Title: Probable RNA exonuclease C9B6.11c (SPBC9B6.11c), Schizosaccharomyces pombe

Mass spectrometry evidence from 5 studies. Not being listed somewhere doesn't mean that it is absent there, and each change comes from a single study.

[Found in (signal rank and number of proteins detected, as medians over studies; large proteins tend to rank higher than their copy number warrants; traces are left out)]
cultured cells: #810 of 2400 (3 studies, 640 to 1200)

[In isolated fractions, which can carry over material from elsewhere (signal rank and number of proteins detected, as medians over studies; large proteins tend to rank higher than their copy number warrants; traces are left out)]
cultured cells, culture medium: #380 of 2800 (1 study)

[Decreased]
Schizosaccharomyces pombe whole-cell lysates | phosphate-free medium for 24 h vs before starvation | 1.5-fold
culture medium of Schizosaccharomyces pombe cells grown in defined synthetic medium for 12 h | phosphate starvation for 12 h vs phosphate-replete medium | 2.2-fold (n=3)